**Proteome of cryopreserved human hepatocytes after thawing and plating on collagen (rows 1–248 of 2480)**

Isolated human hepatocytes were frozen, then thawed and placed on a collagen matrix. The cells that attached and the cells that did not attach were collected separately, and both are combined here into a single inventory. Cryopreservation stresses hepatocytes, and cells that fail to attach tend to lose their differentiated liver character.

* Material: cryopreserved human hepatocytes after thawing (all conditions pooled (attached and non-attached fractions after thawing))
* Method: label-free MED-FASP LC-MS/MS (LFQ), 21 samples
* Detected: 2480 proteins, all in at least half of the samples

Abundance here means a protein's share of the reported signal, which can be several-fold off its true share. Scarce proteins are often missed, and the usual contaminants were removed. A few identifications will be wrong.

| Rank | Gene name | Name | Abundance (%) | Detected in |
| --- | --- | --- | --- | --- |
| 1 | CPS1 | Carbamoyl-phosphate synthase [ammonia], mitochondrial | 5.9 | 21/21 |
| 2 | ADH1B | All-trans-retinol dehydrogenase [NAD(+)] ADH1B | 2 | 21/21 |
| 3 | CES1 | Liver carboxylesterase 1 | 1.5 | 21/21 |
| 4 | GLUD1 | Glutamate dehydrogenase 1, mitochondrial | 1.1 | 21/21 |
| 5 | ACTB | Actin, cytoplasmic 1 | 1.1 | 21/21 |
| 6 | ALDH2 | Aldehyde dehydrogenase, mitochondrial | 1.1 | 21/21 |
| 7 | EPHX1 | Epoxide hydrolase 1 | 1 | 21/21 |
| 8 | ALDOB | Fructose-bisphosphate aldolase B | 0.98 | 21/21 |
| 9 | HMGCS2 | Hydroxymethylglutaryl-CoA synthase, mitochondrial | 0.95 | 21/21 |
| 10 | KRT8 | Keratin, type II cytoskeletal 8 | 0.87 | 21/21 |
| 11 | GSTA1 | Glutathione S-transferase A1 | 0.83 | 21/21 |
| 12 | ALDH1A1 | Aldehyde dehydrogenase 1A1 | 0.82 | 21/21 |
| 13 | ADH4 | All-trans-retinol dehydrogenase [NAD(+)] ADH4 | 0.8 | 21/21 |
| 14 | DCXR | L-xylulose reductase | 0.75 | 21/21 |
| 15 | HSPD1 | 60 kDa heat shock protein, mitochondrial | 0.75 | 21/21 |
| 16 | ATP5F1B | ATP synthase F(1) complex subunit beta, mitochondrial | 0.72 | 21/21 |
| 17 | KRT18 | Keratin, type I cytoskeletal 18 | 0.72 | 21/21 |
| 18 | P4HB | Protein disulfide-isomerase | 0.71 | 21/21 |
| 19 | ACAA2 | 3-ketoacyl-CoA thiolase, mitochondrial | 0.68 | 21/21 |
| 20 | AGXT | Alanine--glyoxylate aminotransferase | 0.67 | 21/21 |
| 21 | ACSL1 | Long-chain-fatty-acid--CoA ligase 1 | 0.66 | 21/21 |
| 22 | ECHS1 | Enoyl-CoA hydratase, mitochondrial | 0.65 | 21/21 |
| 23 | CAT | Catalase | 0.63 | 21/21 |
| 24 | EHHADH | Peroxisomal bifunctional enzyme | 0.62 | 21/21 |
| 25 | ACAT1 | Acetyl-CoA acetyltransferase, mitochondrial | 0.59 | 21/21 |
| 26 | PCK2 | Phosphoenolpyruvate carboxykinase [GTP], mitochondrial | 0.59 | 21/21 |
| 27 | HADHA | Trifunctional enzyme subunit alpha, mitochondrial | 0.57 | 21/21 |
| 28 | FABP1 | Fatty acid-binding protein, liver | 0.53 | 21/21 |
| 29 | ALDH4A1 | Delta-1-pyrroline-5-carboxylate dehydrogenase, mitochondrial | 0.53 | 21/21 |
| 30 | HSP90B1 | Endoplasmin | 0.52 | 21/21 |
| 31 | ALDH6A1 | Methylmalonate-semialdehyde/malonate-semialdehyde dehydrogenase [acylating], mitochondrial | 0.51 | 21/21 |
| 32 | ATP5F1A | ATP synthase F(1) complex subunit alpha, mitochondrial | 0.48 | 21/21 |
| 33 | ASS1 | Argininosuccinate synthase | 0.48 | 21/21 |
| 34 | ALDH1L1 | Cytosolic 10-formyltetrahydrofolate dehydrogenase | 0.45 | 21/21 |
| 35 | ABAT | 4-aminobutyrate aminotransferase, mitochondrial | 0.45 | 21/21 |
| 36 | UGP2 | UTP--glucose-1-phosphate uridylyltransferase | 0.44 | 21/21 |
| 37 | FTCD | Formimidoyltransferase-cyclodeaminase | 0.44 | 21/21 |
| 38 | BHMT | Betaine--homocysteine S-methyltransferase 1 | 0.44 | 21/21 |
| 39 | GAPDH | Glyceraldehyde-3-phosphate dehydrogenase | 0.43 | 21/21 |
| 40 | MTHFD1 | C-1-tetrahydrofolate synthase, cytoplasmic | 0.42 | 21/21 |
| 41 | FASN | Fatty acid synthase | 0.42 | 21/21 |
| 42 | AOX1 | Aldehyde oxidase | 0.42 | 21/21 |
| 43 | PDIA3 | Protein disulfide-isomerase A3 | 0.41 | 21/21 |
| 44 | PEBP1 | Phosphatidylethanolamine-binding protein 1 | 0.4 | 21/21 |
| 45 | PC | Pyruvate carboxylase, mitochondrial | 0.39 | 21/21 |
| 46 | PGM1 | Phosphoglucomutase-1 | 0.38 | 21/21 |
| 47 | HSD17B4 | Peroxisomal multifunctional enzyme type 2 | 0.37 | 21/21 |
| 48 | ACAA1 | 3-ketoacyl-CoA thiolase, peroxisomal | 0.37 | 21/21 |
| 49 | GOT2 | Aspartate aminotransferase, mitochondrial | 0.37 | 21/21 |
| 50 | PYGL | Glycogen phosphorylase, liver form | 0.36 | 21/21 |
| 51 | GATM | Glycine amidinotransferase, mitochondrial | 0.36 | 21/21 |
| 52 | HSPA5 | Endoplasmic reticulum chaperone BiP | 0.35 | 21/21 |
| 53 | DECR1 | 2,4-dienoyl-CoA reductase [(3E)-enoyl-CoA-producing], mitochondrial | 0.34 | 21/21 |
| 54 | GLDC | Glycine dehydrogenase (decarboxylating), mitochondrial | 0.33 | 21/21 |
| 55 | OTC | Ornithine transcarbamylase, mitochondrial | 0.33 | 21/21 |
| 56 | NNT | NAD(P) transhydrogenase, mitochondrial | 0.33 | 21/21 |
| 57 | MYH9 | Myosin-9 | 0.32 | 21/21 |
| 58 | HADHB | Trifunctional enzyme subunit beta, mitochondrial | 0.32 | 21/21 |
| 59 | ALB | Albumin | 0.32 | 21/21 |
| 60 | SLC27A5 | Long-chain fatty acid transport protein 5 | 0.32 | 21/21 |
| 61 | MAOB | Amine oxidase [flavin-containing] B | 0.31 | 21/21 |
| 62 | RDH16 | Retinol dehydrogenase 16 | 0.31 | 21/21 |
| 63 | GRHPR | Glyoxylate reductase/hydroxypyruvate reductase | 0.31 | 21/21 |
| 64 | H4C1 | Histone H4 | 0.31 | 21/21 |
| 65 | ACADSB | Short/branched chain specific acyl-CoA dehydrogenase, mitochondrial | 0.31 | 21/21 |
| 66 | FMO3 | Flavin-containing monooxygenase 3 | 0.3 | 21/21 |
| 67 | SCP2 | Sterol carrier protein 2 | 0.3 | 21/21 |
| 68 | GLYAT | Glycine N-acyltransferase | 0.3 | 21/21 |
| 69 | HSPA9 | Stress-70 protein, mitochondrial | 0.29 | 21/21 |
| 70 | TST | Thiosulfate sulfurtransferase | 0.29 | 21/21 |
| 71 | H3-3A/H3C1/H3C15/… | Histone H3.3 | 0.29 | 21/21 |
| 72 | PDIA4 | Protein disulfide-isomerase A4 | 0.28 | 21/21 |
| 73 | CTSD | Cathepsin D | 0.28 | 21/21 |
| 74 | ETFB | Electron transfer flavoprotein subunit beta | 0.28 | 21/21 |
| 75 | H2BC18/H2BC12/H2BC5/… | Histone H2B type 2-F | 0.28 | 21/21 |
| 76 | UGT2B4 | UDP-glucuronosyltransferase 2B4 | 0.28 | 21/21 |
| 77 | ETFA | Electron transfer flavoprotein subunit alpha, mitochondrial | 0.28 | 21/21 |
| 78 | IDH2 | Isocitrate dehydrogenase [NADP], mitochondrial | 0.28 | 21/21 |
| 79 | MTTP | Microsomal triglyceride transfer protein large subunit | 0.27 | 21/21 |
| 80 | PRDX6 | Peroxiredoxin-6 | 0.27 | 21/21 |
| 81 | SLC25A13 | Electrogenic aspartate/glutamate antiporter SLC25A13, mitochondrial | 0.26 | 21/21 |
| 82 | ACSM2B | Acyl-coenzyme A synthetase ACSM2B, mitochondrial | 0.26 | 21/21 |
| 83 | H2AC18/H2AC20/H2AC11/… | Histone H2A type 2-A | 0.26 | 21/21 |
| 84 | SLC25A5 | ADP/ATP translocase 2 | 0.26 | 21/21 |
| 85 | TKFC | Triokinase/FMN cyclase | 0.26 | 21/21 |
| 86 | GOT1 | Aspartate aminotransferase, cytoplasmic | 0.26 | 21/21 |
| 87 | ACADVL | Very long-chain specific acyl-CoA dehydrogenase, mitochondrial | 0.26 | 21/21 |
| 88 | ADH6 | Alcohol dehydrogenase 6 | 0.26 | 21/21 |
| 89 | SPTAN1 | Spectrin alpha chain, non-erythrocytic 1 | 0.26 | 21/21 |
| 90 | MDH2 | Malate dehydrogenase, mitochondrial | 0.26 | 21/21 |
| 91 | SORD | Sorbitol dehydrogenase | 0.25 | 21/21 |
| 92 | PRDX1 | Peroxiredoxin-1 | 0.25 | 21/21 |
| 93 | ANXA6 | Annexin | 0.25 | 21/21 |
| 94 | ADH1C | Alcohol dehydrogenase 1C | 0.25 | 21/21 |
| 95 | GANAB | Neutral alpha-glucosidase AB | 0.24 | 21/21 |
| 96 | FH | Fumarate hydratase, mitochondrial | 0.24 | 21/21 |
| 97 | EEF1A1/EEF1A1P5 | Elongation factor 1-alpha 1 | 0.24 | 21/21 |
| 98 | CBR1 | Carbonyl reductase [NADPH] 1 | 0.24 | 21/21 |
| 99 | HAO1 | 2-Hydroxyacid oxidase 1 | 0.24 | 21/21 |
| 100 | UGT2B7 | UDP-glucuronosyltransferase 2B7 | 0.23 | 21/21 |
| 101 | ALDH7A1 | Alpha-aminoadipic semialdehyde dehydrogenase | 0.23 | 21/21 |
| 102 | ENO1 | Alpha-enolase | 0.23 | 21/21 |
| 103 | HSPE1 | 10 kDa heat shock protein, mitochondrial | 0.23 | 21/21 |
| 104 | IDH1 | Isocitrate dehydrogenase [NADP] cytoplasmic | 0.23 | 21/21 |
| 105 | HSD17B10 | 3-hydroxyacyl-CoA dehydrogenase type-2 | 0.22 | 21/21 |
| 106 | IQGAP2 | Ras GTPase-activating-like protein IQGAP2 | 0.22 | 21/21 |
| 107 | ACADS | Short-chain specific acyl-CoA dehydrogenase, mitochondrial | 0.22 | 21/21 |
| 108 | AGL | Glycogen debranching enzyme | 0.21 | 21/21 |
| 109 | HSPA8 | Heat shock cognate 71 kDa protein | 0.21 | 21/21 |
| 110 | ARG1 | Arginase-1 | 0.2 | 21/21 |
| 111 | TPI1 | Triosephosphate isomerase | 0.2 | 21/21 |
| 112 | FBP1 | Fructose-1,6-bisphosphatase 1 | 0.2 | 21/21 |
| 113 | HADH | Hydroxyacyl-coenzyme A dehydrogenase, mitochondrial | 0.2 | 21/21 |
| 114 | LDHA | L-lactate dehydrogenase A chain | 0.2 | 21/21 |
| 115 | AIFM1 | Apoptosis-inducing factor 1, mitochondrial | 0.2 | 21/21 |
| 116 | CYP2A6/CYP2A7 | Cytochrome P450 2A6 | 0.2 | 21/21 |
| 117 | BDH1 | D-beta-hydroxybutyrate dehydrogenase, mitochondrial | 0.2 | 21/21 |
| 118 | FLNB | Filamin-B | 0.2 | 21/21 |
| 119 | CRYZ | Quinone oxidoreductase | 0.2 | 21/21 |
| 120 | RPN1 | Dolichyl-diphosphooligosaccharide--protein glycosyltransferase subunit 1 | 0.19 | 21/21 |
| 121 | SARDH | Sarcosine dehydrogenase, mitochondrial | 0.19 | 21/21 |
| 122 | CYB5A | Cytochrome b5 | 0.19 | 21/21 |
| 123 | ACADM | Medium-chain specific acyl-CoA dehydrogenase, mitochondrial | 0.19 | 21/21 |
| 124 | ECH1 | Delta(3,5)-Delta(2,4)-dienoyl-CoA isomerase, mitochondrial | 0.19 | 21/21 |
| 125 | PPIB | Peptidyl-prolyl cis-trans isomerase B | 0.19 | 21/21 |
| 126 | PLEC | Plectin | 0.19 | 21/21 |
| 127 | UGT1A6 | UDP-glucuronosyltransferase 1A6 | 0.19 | 21/21 |
| 128 | CYP4A11 | Cytochrome P450 4A11 | 0.19 | 21/21 |
| 129 | RRBP1 | Ribosome-binding protein 1 | 0.19 | 21/21 |
| 130 | ACTN4 | Alpha-actinin-4 | 0.19 | 21/21 |
| 131 | PGK1 | Phosphoglycerate kinase 1 | 0.18 | 21/21 |
| 132 | PTGR1 | Prostaglandin reductase 1 | 0.18 | 21/21 |
| 133 | AKR1C1 | Aldo-keto reductase family 1 member C1 | 0.18 | 21/21 |
| 134 | AKR1A1 | Aldo-keto reductase family 1 member A1 | 0.18 | 21/21 |
| 135 | SOD1 | Superoxide dismutase [Cu-Zn] | 0.18 | 21/21 |
| 136 | HPD | 4-hydroxyphenylpyruvate dioxygenase | 0.18 | 21/21 |
| 137 | MAOA | Amine oxidase [flavin-containing] A | 0.18 | 21/21 |
| 138 | GSTO1 | Glutathione S-transferase omega-1 | 0.18 | 21/21 |
| 139 | NADK2 | NAD kinase 2, mitochondrial | 0.18 | 21/21 |
| 140 | PHB2 | Prohibitin-2 | 0.18 | 21/21 |
| 141 | SELENBP1 | Methanethiol oxidase | 0.18 | 21/21 |
| 142 | ADH1A | Alcohol dehydrogenase 1A | 0.17 | 21/21 |
| 143 | SPTBN1 | Spectrin beta chain, non-erythrocytic 1 | 0.17 | 21/21 |
| 144 | HSP90AB1/HSP90AB3P | Heat shock protein HSP 90-beta | 0.17 | 21/21 |
| 145 | SHMT2 | Serine hydroxymethyltransferase, mitochondrial | 0.17 | 21/21 |
| 146 | ACY1 | Aminoacylase-1 | 0.17 | 21/21 |
| 147 | CYP2C8 | Cytochrome P450 2C8 | 0.17 | 21/21 |
| 148 | CALR | Calreticulin | 0.17 | 21/21 |
| 149 | ASL | Argininosuccinate lyase | 0.16 | 21/21 |
| 150 | CYP3A4 | Cytochrome P450 3A4 | 0.16 | 21/21 |
| 151 | RIDA | 2-iminobutanoate/2-iminopropanoate deaminase | 0.16 | 21/21 |
| 152 | ACOX2 | Peroxisomal acyl-coenzyme A oxidase 2 | 0.16 | 21/21 |
| 153 | TUBB | Tubulin beta chain | 0.16 | 21/21 |
| 154 | SOD2 | Superoxide dismutase [Mn], mitochondrial | 0.16 | 21/21 |
| 155 | SUCLG2 | Succinate--CoA ligase [GDP-forming] subunit beta, mitochondrial | 0.16 | 21/21 |
| 156 | DMGDH | Dimethylglycine dehydrogenase, mitochondrial | 0.16 | 21/21 |
| 157 | PHB1 | Prohibitin 1 | 0.16 | 21/21 |
| 158 | PKLR | Pyruvate kinase PKLR | 0.15 | 21/21 |
| 159 | SULT1A1 | Sulfotransferase 1A1 | 0.15 | 21/21 |
| 160 | TMT1A | Thiol S-methyltransferase TMT1A | 0.15 | 21/21 |
| 161 | ACO2 | Aconitate hydratase, mitochondrial | 0.15 | 21/21 |
| 162 | SLC25A3 | Solute carrier family 25 member 3 | 0.15 | 21/21 |
| 163 | EEF2 | Elongation factor 2 | 0.15 | 21/21 |
| 164 | HSD17B13 | 17-beta-hydroxysteroid dehydrogenase 13 | 0.15 | 21/21 |
| 165 | RPS27A/UBC/UBB | Ubiquitin-ribosomal protein eS31 fusion protein | 0.14 | 21/21 |
| 166 | MPST | 3-mercaptopyruvate sulfurtransferase | 0.14 | 21/21 |
| 167 | CYP4F3 | Cytochrome P450 4F3 | 0.14 | 21/21 |
| 168 | ETFDH | Electron transfer flavoprotein-ubiquinone oxidoreductase, mitochondrial | 0.14 | 21/21 |
| 169 | IVD | Isovaleryl-CoA dehydrogenase, mitochondrial | 0.14 | 21/21 |
| 170 | SHMT1 | Serine hydroxymethyltransferase, cytosolic | 0.14 | 21/21 |
| 171 | CYP1A2 | Cytochrome P450 1A2 | 0.14 | 21/21 |
| 172 | UGT2B17 | UDP-glucuronosyltransferase 2B17 | 0.13 | 21/21 |
| 173 | MTARC2 | Mitochondrial amidoxime reducing component 2 | 0.13 | 21/21 |
| 174 | HNRNPA2B1 | Heterogeneous nuclear ribonucleoproteins A2/B1 | 0.13 | 21/21 |
| 175 | AHCY | Adenosylhomocysteinase | 0.13 | 21/21 |
| 176 | MAT1A | S-adenosylmethionine synthase isoform type-1 | 0.13 | 21/21 |
| 177 | PDIA6 | Protein disulfide-isomerase A6 | 0.13 | 21/21 |
| 178 | MGST1 | Microsomal glutathione S-transferase 1 | 0.13 | 21/21 |
| 179 | TF | Serotransferrin | 0.13 | 21/21 |
| 180 | ALDH9A1 | 4-trimethylaminobutyraldehyde dehydrogenase | 0.13 | 21/21 |
| 181 | H1-2 | Histone H1.2 | 0.13 | 21/21 |
| 182 | PHGDH | D-3-phosphoglycerate dehydrogenase | 0.13 | 21/21 |
| 183 | UQCRC2 | Cytochrome b-c1 complex subunit 2, mitochondrial | 0.13 | 21/21 |
| 184 | CSE1L | Exportin-2 | 0.13 | 21/21 |
| 185 | GPI | Glucose-6-phosphate isomerase | 0.13 | 21/21 |
| 186 | LMNA | Prelamin-A/C | 0.13 | 21/21 |
| 187 | UGDH | UDP-glucose 6-dehydrogenase | 0.12 | 21/21 |
| 188 | MMUT | Methylmalonyl-CoA mutase, mitochondrial | 0.12 | 21/21 |
| 189 | HSD17B6 | 17-beta-hydroxysteroid dehydrogenase type 6 | 0.12 | 21/21 |
| 190 | EPHX2 | Bifunctional epoxide hydrolase 2 | 0.12 | 21/21 |
| 191 | ALDH1B1 | Aldehyde dehydrogenase X, mitochondrial | 0.12 | 21/21 |
| 192 | ATP5PO | ATP synthase peripheral stalk subunit OSCP, mitochondrial | 0.12 | 21/21 |
| 193 | CA2 | Carbonic anhydrase 2 | 0.12 | 21/21 |
| 194 | FMO5 | Flavin-containing monooxygenase 5 | 0.12 | 21/21 |
| 195 | HSD11B1 | 11-beta-hydroxysteroid dehydrogenase 1 | 0.12 | 21/21 |
| 196 | PPIA | Peptidyl-prolyl cis-trans isomerase A | 0.12 | 21/21 |
| 197 | SFXN1 | Sideroflexin-1 | 0.12 | 21/21 |
| 198 | GPT | Alanine aminotransferase 1 | 0.12 | 21/21 |
| 199 | PRDX3 | Thioredoxin-dependent peroxide reductase, mitochondrial | 0.12 | 21/21 |
| 200 | MT-CO2 | Cytochrome c oxidase subunit 2 | 0.12 | 21/21 |
| 201 | HMGCL | Hydroxymethylglutaryl-CoA lyase, mitochondrial | 0.12 | 21/21 |
| 202 | ECHDC2 | Enoyl-CoA hydratase domain-containing protein 2, mitochondrial | 0.11 | 21/21 |
| 203 | GSTK1 | Glutathione S-transferase kappa 1 | 0.11 | 21/21 |
| 204 | SDHA | Succinate dehydrogenase [ubiquinone] flavoprotein subunit, mitochondrial | 0.11 | 21/21 |
| 205 | MTCH2 | Mitochondrial carrier homolog 2 | 0.11 | 21/21 |
| 206 | TUBA1A/TUBA3E | Tubulin alpha-1A chain | 0.11 | 21/21 |
| 207 | AKR1D1 | Aldo-keto reductase family 1 member D1 | 0.11 | 21/21 |
| 208 | NIPSNAP1 | Protein NipSnap homolog 1 | 0.11 | 21/21 |
| 209 | PFN1 | Profilin-1 | 0.11 | 21/21 |
| 210 | POR | NADPH--cytochrome P450 reductase | 0.11 | 21/21 |
| 211 | ADH5 | Alcohol dehydrogenase class-3 | 0.11 | 21/21 |
| 212 | VDAC1 | Non-selective voltage-gated ion channel VDAC1 | 0.11 | 21/21 |
| 213 | CANX | Calnexin | 0.11 | 21/21 |
| 214 | PRKCSH | Glucosidase 2 subunit beta | 0.11 | 21/21 |
| 215 | YWHAE | 14-3-3 protein epsilon | 0.11 | 21/21 |
| 216 | FAH | Fumarylacetoacetase | 0.11 | 21/21 |
| 217 | ALDH3A2 | Aldehyde dehydrogenase family 3 member A2 | 0.11 | 21/21 |
| 218 | ALDH5A1 | Succinate-semialdehyde dehydrogenase, mitochondrial | 0.1 | 21/21 |
| 219 | CMBL | Carboxymethylenebutenolidase homolog | 0.1 | 21/21 |
| 220 | CYP2C19 | Cytochrome P450 2C19 | 0.1 | 21/21 |
| 221 | UQCRC1 | Cytochrome b-c1 complex subunit 1, mitochondrial | 0.1 | 21/21 |
| 222 | SULT2A1 | Sulfotransferase 2A1 | 0.1 | 21/21 |
| 223 | CES2 | Cocaine esterase | 0.1 | 21/21 |
| 224 | KHK | Ketohexokinase | 0.1 | 21/21 |
| 225 | BLVRB | Flavin reductase (NADPH) | 0.1 | 21/21 |
| 226 | AGMAT | Guanidino acid hydrolase, mitochondrial | 0.1 | 21/21 |
| 227 | BAAT | Bile acid-CoA:amino acid N-acyltransferase | 0.1 | 21/21 |
| 228 | AK2 | Adenylate kinase 2, mitochondrial | 0.1 | 21/21 |
| 229 | HIBCH | 3-hydroxyisobutyryl-CoA hydrolase, mitochondrial | 0.099 | 21/21 |
| 230 | AHNAK | Neuroblast differentiation-associated protein AHNAK | 0.099 | 21/21 |
| 231 | GATD3 | Glutamine amidotransferase-like class 1 domain-containing protein 3, mitochondrial | 0.098 | 21/21 |
| 232 | SLC27A2 | Long-chain fatty acid transport protein 2 | 0.097 | 21/21 |
| 233 | HSP90AA1 | Heat shock protein HSP 90-alpha | 0.097 | 21/21 |
| 234 | ALDH8A1 | 2-aminomuconic semialdehyde dehydrogenase | 0.096 | 21/21 |
| 235 | UROC1 | Urocanate hydratase | 0.096 | 21/21 |
| 236 | CYP27A1 | Sterol 26-hydroxylase, mitochondrial | 0.095 | 21/21 |
| 237 | UGT1A4 | UDP-glucuronosyltransferase 1A4 | 0.095 | 21/21 |
| 238 | PIPOX | Peroxisomal sarcosine oxidase | 0.095 | 21/21 |
| 239 | TGM2 | Protein-glutamine gamma-glutamyltransferase 2 | 0.092 | 21/21 |
| 240 | QDPR | Dihydropteridine reductase | 0.092 | 21/21 |
| 241 | TUFM | Elongation factor Tu, mitochondrial | 0.092 | 21/21 |
| 242 | GSTM1 | Glutathione S-transferase Mu 1 | 0.091 | 19/21 |
| 243 | RPN2 | Dolichyl-diphosphooligosaccharide--protein glycosyltransferase subunit 2 | 0.091 | 21/21 |
| 244 | CYP2E1 | Cytochrome P450 2E1 | 0.091 | 21/21 |
| 245 | SUCLG1 | Succinate--CoA ligase [ADP/GDP-forming] subunit alpha, mitochondrial | 0.09 | 21/21 |
| 246 | AK4 | Adenylate kinase 4, mitochondrial | 0.09 | 21/21 |
| 247 | ATP5MG | ATP synthase F(0) complex subunit g, mitochondrial | 0.089 | 21/21 |
| 248 | ACOT2/ACOT1 | Acyl-coenzyme A thioesterase 2, mitochondrial | 0.089 | 21/21 |

Carbamoyl-phosphate synthase 1 leads the list, with argininosuccinate synthase and glutamate dehydrogenase also high, consistent with the urea cycle activity of hepatocytes. Alcohol and aldehyde dehydrogenases (ADH1B, ADH4, ALDH2, ALDH1A1), liver carboxylesterase, aldolase B, liver fatty acid-binding protein and mitochondrial and peroxisomal fatty acid oxidation enzymes make up much of the rest, and keratins 8 and 18 are the hepatocyte keratin pair. Because attached and non-attached cells are pooled, the profile mixes well-differentiated cells with stressed ones.